Title: Ciprofloxacin-resistant Staphylococcus aureus: A549 host-cell environment versus broth culture (rows 1–237 of 474)

A ciprofloxacin-resistant Staphylococcus aureus strain was exposed to A549 human lung epithelial cells and compared with the same strain grown in tryptic soy broth. Whole-cell bacterial proteins were measured by label-free DIA. Because the host-cell setting also differs from broth in medium composition and aeration, the changes reflect the whole environment, not contact with host cells alone.

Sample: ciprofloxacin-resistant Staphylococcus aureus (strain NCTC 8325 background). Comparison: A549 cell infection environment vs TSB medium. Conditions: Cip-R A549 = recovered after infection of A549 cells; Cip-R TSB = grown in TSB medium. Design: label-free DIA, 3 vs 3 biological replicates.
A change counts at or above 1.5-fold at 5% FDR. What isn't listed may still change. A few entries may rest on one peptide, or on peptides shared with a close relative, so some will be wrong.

Of 1441 proteins compared, 268 were higher and 206 lower in “Cip-R A549” than in “Cip-R TSB”.

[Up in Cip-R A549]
gene,name,fold_change,same_direction_in
adh,Alcohol dehydrogenase,51-fold,3/3
purF,Amidophosphoribosyltransferase,47-fold,3/3
purS,Phosphoribosylformylglycinamidine synthase subunit PurS,41-fold,3/3
purM,Phosphoribosylformylglycinamidine cyclo-ligase,39-fold,3/3
purC,Phosphoribosylaminoimidazole-succinocarboxamide synthase,36-fold,3/3
purH,Bifunctional purine biosynthesis protein PurH,31-fold,3/3
purK,N5-carboxyaminoimidazole ribonucleotide synthase,28-fold,3/3
purE,N5-carboxyaminoimidazole ribonucleotide mutase,17-fold,3/3
SAOUHSC_00146,DUF1440 domain-containing protein,17-fold,3/3
pflB,Formate acetyltransferase,14-fold,3/3
purL,Phosphoribosylformylglycinamidine synthase subunit PurL,14-fold,3/3
purQ,Phosphoribosylformylglycinamidine synthase subunit PurQ,14-fold,3/3
SAOUHSC_00924,ABC transmembrane type-1 domain-containing protein,14-fold,3/3
purN,Phosphoribosylglycinamide formyltransferase,10-fold,3/3
SAOUHSC_02648,L-lactate permease,9.5-fold,3/3
SAOUHSC_02830,D-lactate dehydrogenase,9.3-fold,3/3
SAOUHSC_00926,"Oligopeptide ABC transporter, ATP-binding protein, putative",8.7-fold,3/3
gpmA,"2,3-bisphosphoglycerate-dependent phosphoglycerate mutase",8.3-fold,3/3
hpf,Ribosome hibernation promotion factor,8.3-fold,3/3
SAOUHSC_01832,Aminotransferase class V domain-containing protein,7.6-fold,3/3
SAOUHSC_01819,Putative universal stress protein SAOUHSC_01819,7.5-fold,3/3
ald1,Alanine dehydrogenase 1,6.5-fold,3/3
SAOUHSC_00113,Aldehyde-alcohol dehydrogenase,6.3-fold,3/3
SAOUHSC_00923,ABC transmembrane type-1 domain-containing protein,5.9-fold,3/3
SAOUHSC_02744,Quaternary amine transport ATP-binding protein,5.8-fold,3/3
SAOUHSC_02994,DoxX family protein,5.3-fold,3/3
SAOUHSC_00634,"ABC transporter, substrate-binding protein, putative",5.1-fold,3/3
SAOUHSC_02684,"Assimilatory nitrite reductase [NAD(P)H], large subunit, putative",5.1-fold,3/3
SAOUHSC_01833,D-3-phosphoglycerate dehydrogenase,4.9-fold,3/3
SAOUHSC_02604,SDR family oxidoreductase,4.9-fold,3/3
SAOUHSC_00950,Esterase family protein,4.8-fold,3/3
SAOUHSC_02742,"Amino acid transporter, putative",4.7-fold,3/3
SAOUHSC_02751,Carboxylic ester hydrolase,4.5-fold,3/3
SAOUHSC_01399,Uncharacterized hydrolase SAOUHSC_01399,4.5-fold,3/3
hutG,Formimidoylglutamase,4.4-fold,3/3
trpD,Anthranilate phosphoribosyltransferase,4.3-fold,2/2
SAOUHSC_00086,Diacetyl reductase [(S)-acetoin forming],4.3-fold,3/3
SAOUHSC_02753,"Membrane protein, putative",4.1-fold,3/3
SAOUHSC_00356,PepSY domain-containing protein,4.1-fold,3/3
clpL,ATP-dependent Clp protease ATP-binding subunit ClpL,4-fold,3/3
SAOUHSC_00637,ABC transporter domain-containing protein,3.8-fold,3/3
SAOUHSC_02519,N-acetyltransferase domain-containing protein,3.8-fold,3/3
SAOUHSC_01347,Aconitate hydratase,3.7-fold,3/3
SAOUHSC_02650,Uncharacterized lipoprotein SAOUHSC_02650,3.6-fold,3/3
SAOUHSC_02443,Alkaline shock response membrane anchor protein AmaP,3.5-fold,3/3
SAOUHSC_00699,"Deoxyribodipyrimidine photolyase, putative",3.5-fold,3/3
SAOUHSC_02589,MurR/RpiR family transcriptional regulator,3.4-fold,3/3
SAOUHSC_02908,Probable ketoamine kinase SAOUHSC_02908,3.4-fold,3/3
SAOUHSC_01427,Probable CtpA-like serine protease,3.4-fold,3/3
dnaB,Replicative helicase loading/DNA remodeling protein DnaB,3.3-fold,3/3
SAOUHSC_00951,Putative phosphoesterase SAOUHSC_00951,3.3-fold,3/3
fhs,Formate--tetrahydrofolate ligase,3.3-fold,3/3
SAOUHSC_00284,"5'-nucleotidase, lipoprotein e(P4) family",3.2-fold,3/3
SAOUHSC_02759,DUF1307 domain-containing protein,3.2-fold,3/3
lacR,Lactose phosphotransferase system repressor,3.1-fold,3/3
SAOUHSC_02681,nitrate reductase (quinone),3.1-fold,3/3
SAOUHSC_00558,Putative acetyl-CoA C-acetyltransferase VraB,3.1-fold,3/3
tarK,Teichoic acid ribitol-phosphate polymerase TarK,3-fold,3/3
isaB,Immunodominant staphylococcal antigen B,3-fold,3/3
folD,Bifunctional protein FolD,3-fold,3/3
SAOUHSC_00025,Gram-positive cocci surface proteins LPxTG domain-containing protein,2.9-fold,3/3
ldh2,L-lactate dehydrogenase 2,2.9-fold,3/3
SAOUHSC_01064,Pyruvate carboxylase,2.9-fold,3/3
rot,HTH-type transcriptional regulator rot,2.9-fold,3/3
ldh1,L-lactate dehydrogenase 1,2.9-fold,3/3
SAOUHSC_00186,"Lipoprotein, putative",2.9-fold,3/3
SAOUHSC_02680,"Nitrate reductase, beta subunit",2.9-fold,3/3
argC,N-acetyl-gamma-glutamyl-phosphate reductase,2.9-fold,3/3
SAOUHSC_00895,Glutamate dehydrogenase,2.9-fold,3/3
SAOUHSC_02980,Isochorismatase-like domain-containing protein,2.9-fold,3/3
SAOUHSC_02460,NADP-dependent oxidoreductase domain-containing protein,2.8-fold,3/3
recF,DNA replication and repair protein RecF,2.8-fold,3/3
SAOUHSC_00454,DNA polymerase III subunit delta',2.8-fold,3/3
gcvPB,Probable glycine dehydrogenase (decarboxylating) subunit 2,2.8-fold,3/3
mnhA2,Putative antiporter subunit mnhA2,2.8-fold,3/3
SAOUHSC_01321,Threonine synthase,2.8-fold,3/3
sle1,N-acetylmuramoyl-L-alanine amidase sle1,2.8-fold,3/3
SAOUHSC_01814,UspA domain-containing protein,2.8-fold,3/3
SAOUHSC_02582,Putative formate dehydrogenase SAOUHSC_02582,2.7-fold,3/3
SAOUHSC_00105,"Phosphonate ABC transporter, substrate-binding protein, putative",2.7-fold,3/3
acyP,Acylphosphatase,2.7-fold,3/3
SAOUHSC_03030,"Sodium, sulfate symporter, putative",2.7-fold,3/3
SAOUHSC_02677,GAF domain-containing protein,2.7-fold,3/3
SAOUHSC_01103,"Succinate dehydrogenase cytochrome b-558 subunit, putative",2.7-fold,3/3
SAOUHSC_02335,YwpF protein,2.7-fold,3/3
SAOUHSC_02549,"Molybdenum ABC transporter, periplasmic molybdate-binding protein",2.7-fold,3/3
rlmH,Ribosomal RNA large subunit methyltransferase H,2.7-fold,3/3
purA,Adenylosuccinate synthetase,2.7-fold,3/3
tarJ',Ribulose-5-phosphate reductase 2,2.6-fold,3/3
SAOUHSC_02442,DUF2273 domain-containing protein,2.6-fold,3/3
SAOUHSC_02382,DUF393 domain-containing protein,2.6-fold,3/3
SAOUHSC_00845,UPF0337 protein SAOUHSC_00845,2.6-fold,3/3
pgk,Phosphoglycerate kinase,2.6-fold,3/3
SAOUHSC_01649,Rhomboid family protein,2.6-fold,3/3
SAOUHSC_00236,"6-phospho-beta-glucosidase, putative",2.5-fold,3/3
SAOUHSC_00830,N-acetyltransferase domain-containing protein,2.5-fold,3/3
SAOUHSC_01105,succinate dehydrogenase,2.5-fold,3/3
dapA,4-hydroxy-tetrahydrodipicolinate synthase,2.5-fold,3/3
purB,Adenylosuccinate lyase,2.5-fold,3/3
SAOUHSC_02618,ABC-2 type transporter transmembrane domain-containing protein,2.5-fold,3/3
SAOUHSC_00202,DUF488 domain-containing protein,2.5-fold,3/3
dapB,4-hydroxy-tetrahydrodipicolinate reductase,2.5-fold,3/3
rocD,Ornithine aminotransferase,2.5-fold,3/3
aldA,Putative aldehyde dehydrogenase AldA,2.4-fold,3/3
SAOUHSC_02820,ABC transporter domain-containing protein,2.4-fold,3/3
SAOUHSC_01650,5-formyltetrahydrofolate cyclo-ligase,2.4-fold,3/3
mtlD,Mannitol-1-phosphate 5-dehydrogenase,2.4-fold,3/3
SAOUHSC_01104,succinate dehydrogenase,2.4-fold,3/3
bioA,Adenosylmethionine-8-amino-7-oxononanoate aminotransferase,2.4-fold,3/3
SAOUHSC_01675,Iron transporter,2.4-fold,3/3
SAOUHSC_01258,DUF3388 domain-containing protein,2.4-fold,3/3
hisC,Histidinol-phosphate aminotransferase,2.4-fold,3/3

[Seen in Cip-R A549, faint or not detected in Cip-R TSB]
gene,description,replicates_detected
SAOUHSC_00061,Oleate hydratase,3/3
bioD,ATP-dependent dethiobiotin synthetase BioD,3/3
SAOUHSC_02679,"Respiratory nitrate reductase, delta subunit, putative",3/3
SAOUHSC_00855,Probable nitronate monooxygenase,3/3
SAOUHSC_01798,Glucosyltransferase,3/3
lrgB,Antiholin-like protein LrgB,3/3
ilvD,Dihydroxy-acid dehydratase,3/3
SAOUHSC_01846,Putative long chain fatty acid-CoA ligase VraA,3/3
hptS,Sensor protein kinase HptS,3/3
SAOUHSC_02400,PTS system mannitol-specific EIICB component,3/3
hutH,Histidine ammonia-lyase,3/3
pflA,Pyruvate formate-lyase-activating enzyme,3/3
SAOUHSC_00196,enoyl-CoA hydratase,3/3

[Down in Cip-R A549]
gene,name,fold_change,same_direction_in
SAOUHSC_01889,Riboflavin biosynthesis protein RibD,13-fold,3/3
SAOUHSC_02389,"Cation efflux family protein, putative",8.7-fold,3/3
isdG,Heme oxygenase (staphylobilin-producing) 1,7.1-fold,3/3
hlb,Phospholipase C,6.2-fold,2/2
ribBA,Riboflavin biosynthesis protein RibBA,6.1-fold,3/3
SAOUHSC_02979,N-acetylmuramoyl-L-alanine amidase domain-containing protein SAOUHSC_02979,5.6-fold,3/3
SAOUHSC_00167,"Peptide ABC transporter, ATP-binding protein, putative",5.2-fold,3/3
ssaA2,Staphylococcal secretory antigen ssaA2,4.8-fold,3/3
SAOUHSC_02839,L-serine dehydratase,4.5-fold,3/3
ureB,Urease subunit beta,4.5-fold,3/3
SAOUHSC_02812,DUF2188 domain-containing protein,4.3-fold,2/2
rplL,Large ribosomal subunit protein bL12,4.3-fold,3/3
SAOUHSC_02272,Uncharacterized protein,4.1-fold,2/2
infA,Translation initiation factor IF-1,4.1-fold,3/3
rpmG1/rpmG2,Large ribosomal subunit protein bL33A,3.9-fold,3/3
gatC,Aspartyl/glutamyl-tRNA(Asn/Gln) amidotransferase subunit C,3.9-fold,3/3
SAOUHSC_02713,Aminotransferase class I/classII large domain-containing protein,3.7-fold,3/3
rpoZ,DNA-directed RNA polymerase subunit omega,3.5-fold,3/3
isdI,Heme oxygenase (staphylobilin-producing) 2,3.4-fold,3/3
SAOUHSC_00003,Uncharacterized protein,3.3-fold,3/3
ebh,Extracellular matrix-binding protein ebh,3.3-fold,3/3
SAOUHSC_00850,NIF system FeS cluster assembly NifU N-terminal domain-containing protein,3.3-fold,3/3
SAOUHSC_01060,DUF2197 domain-containing protein,3.3-fold,3/3
greA,Transcription elongation factor GreA,3.2-fold,3/3
SAOUHSC_01592,"Transcriptional regulator, Fur, putative",3.2-fold,3/3
SAOUHSC_02135,Prephenate dehydratase,3.1-fold,3/3
ugtP,Processive diacylglycerol beta-glucosyltransferase,3.1-fold,3/3
SAOUHSC_01438,Scaffold protein Nfu/NifU N-terminal domain-containing protein,3.1-fold,3/3
SAOUHSC_01979,HTH cro/C1-type domain-containing protein,3.1-fold,3/3
ribH,"6,7-dimethyl-8-ribityllumazine synthase",3-fold,3/3
SAOUHSC_00137,ABC transporter substrate-binding protein,3-fold,3/3
SAOUHSC_00652,"Iron compound ABC transporter, ATP-binding protein",3-fold,3/3
rsfS,Ribosomal silencing factor RsfS,2.9-fold,3/3
SAOUHSC_01858,tRNA-binding domain-containing protein,2.9-fold,3/3
SAOUHSC_01366,Anthranilate synthase component 1,2.9-fold,3/3
mecA,Adapter protein MecA,2.8-fold,3/3
SAOUHSC_01610,Bacilliredoxin SAOUHSC_01610,2.8-fold,3/3
ureA,Urease subunit gamma,2.8-fold,3/3
SAOUHSC_00325,Efem/EfeO family lipoprotein,2.8-fold,3/3
SAOUHSC_00135,DUF4242 domain-containing protein,2.8-fold,3/3
rpmE2,Large ribosomal subunit protein bL31B,2.8-fold,3/3
SAOUHSC_01799,Sensor protein kinase WalK,2.8-fold,3/3
SAOUHSC_00819,Cold shock protein CspA,2.7-fold,3/3
fnbA,Fibronectin-binding protein A,2.7-fold,3/3
SAOUHSC_00422,"Trans-sulfuration enzyme family protein, putative",2.7-fold,3/3
rplK,Large ribosomal subunit protein uL11,2.7-fold,3/3
SAOUHSC_00720,"6-carboxy-5,6,7,8-tetrahydropterin synthase",2.7-fold,3/3
tenA,Aminopyrimidine aminohydrolase,2.6-fold,3/3
adk,Adenylate kinase,2.6-fold,3/3
SAOUHSC_01336,UPF0291 protein SAOUHSC_01336,2.6-fold,3/3
rpmJ,Large ribosomal subunit protein bL36,2.5-fold,3/3
pyrF,Orotidine 5'-phosphate decarboxylase,2.5-fold,3/3
ureE,Urease accessory protein UreE,2.5-fold,3/3
pdxS,Pyridoxal 5'-phosphate synthase subunit PdxS,2.5-fold,3/3
SAOUHSC_00488,Cysteine synthase,2.5-fold,3/3
isaA,Probable transglycosylase IsaA,2.5-fold,3/3
rpsF,Small ribosomal subunit protein bS6,2.4-fold,3/3
azoR,FMN-dependent NADH:quinone oxidoreductase,2.4-fold,3/3
SAOUHSC_00834,"Thioredoxin, putative",2.4-fold,3/3
rplJ,Large ribosomal subunit protein uL10,2.4-fold,3/3
pdxT,Pyridoxal 5'-phosphate synthase subunit PdxT,2.4-fold,3/3
SAOUHSC_00847,"ABC transporter, ATP-binding protein, putative",2.4-fold,3/3
hslO,33 kDa chaperonin,2.4-fold,3/3
SAOUHSC_00562,pyridoxal kinase,2.4-fold,3/3
SAOUHSC_02364,HTH hxlR-type domain-containing protein,2.3-fold,3/3
ureG,Urease accessory protein UreG,2.3-fold,3/3
metK,S-adenosylmethionine synthase,2.3-fold,3/3
rplM,Large ribosomal subunit protein uL13,2.3-fold,3/3
frr,Ribosome-recycling factor,2.3-fold,3/3
acpP,Acyl carrier protein,2.2-fold,3/3
sbi,Immunoglobulin-binding protein Sbi,2.2-fold,3/3
trhO,tRNA uridine(34) hydroxylase,2.2-fold,3/3
queC,7-cyano-7-deazaguanine synthase,2.2-fold,3/3
SAOUHSC_00139,Acyl-CoA dehydrogenase,2.2-fold,3/3
def,Peptide deformylase,2.2-fold,3/3
SAOUHSC_00730,DNA helicase RecQ,2.2-fold,3/3
SAOUHSC_00305,Glycine cleavage system protein H,2.2-fold,3/3
SAOUHSC_01163,Pseudouridine synthase,2.2-fold,3/3
SAOUHSC_01028,Phosphocarrier protein HPr,2.2-fold,3/3
dnaK,Chaperone protein DnaK,2.2-fold,3/3
SAOUHSC_00702,PPC domain-containing protein,2.2-fold,3/3
SAOUHSC_01717,U32 family peptidase,2.1-fold,3/3
SAOUHSC_01877,Radical SAM core domain-containing protein,2.1-fold,3/3
SAOUHSC_01070,YlbF family regulator,2.1-fold,3/3
SAOUHSC_00421,cysteine synthase,2.1-fold,3/3
SAOUHSC_00490,"7,8-dihydroneopterin aldolase",2.1-fold,3/3
SAOUHSC_00367,L-cystine uptake protein TcyP,2.1-fold,3/3
SAOUHSC_00485,Hypoxanthine phosphoribosyltransferase,2.1-fold,3/3
rpmC,Large ribosomal subunit protein uL29,2.1-fold,3/3
SAOUHSC_00848,Fe-S cluster assembly protein SufD,2-fold,3/3
SAOUHSC_02433,Alanine racemase N-terminal domain-containing protein,2-fold,3/3
SAOUHSC_01716,Peptidase family U32 C-terminal domain-containing protein,2-fold,3/3
SAOUHSC_01107,dITP/XTP pyrophosphatase,2-fold,3/3
SAOUHSC_00610,DUF1934 family protein,2-fold,3/3
rpsH,Small ribosomal subunit protein uS8,2-fold,3/3
isdC,Iron-regulated surface determinant protein C,2-fold,3/3
asp23,Alkaline shock protein 23,2-fold,3/3
odhB,Dihydrolipoyllysine-residue succinyltransferase component of 2-oxoglutarate dehydrogenase complex,2-fold,3/3
panB,3-methyl-2-oxobutanoate hydroxymethyltransferase,2-fold,3/3
SAOUHSC_01074,Uncharacterized protein,1.9-fold,3/3
SAOUHSC_00873,NIF system FeS cluster assembly NifU C-terminal domain-containing protein,1.9-fold,3/3
rpmA,Large ribosomal subunit protein bL27,1.9-fold,3/3
recR,Recombination protein RecR,1.9-fold,3/3
trmD,tRNA (guanine-N(1)-)-methyltransferase,1.9-fold,3/3
SAOUHSC_02596,Uncharacterized protein,1.9-fold,3/3
trxA,Thioredoxin,1.9-fold,3/3
SAOUHSC_01828,GAF domain protein,1.9-fold,3/3
ltaS,Lipoteichoic acid synthase,1.9-fold,3/3
tig,Trigger factor,1.9-fold,3/3
clpX,ATP-dependent Clp protease ATP-binding subunit ClpX,1.9-fold,3/3
deoC,Deoxyribose-phosphate aldolase,1.9-fold,3/3
dtd,D-aminoacyl-tRNA deacylase,1.8-fold,3/3

Enzymes of de novo purine synthesis rise many-fold, together with fermentation enzymes (alcohol dehydrogenase, formate acetyltransferase and its activator, D-lactate dehydrogenase, lactate permease) and nitrate/nitrite reductase components. This pattern suggests purine scarcity and limited oxygen. Heme oxygenases IsdG and IsdI, riboflavin synthesis enzymes and several ribosomal and translation proteins are lower.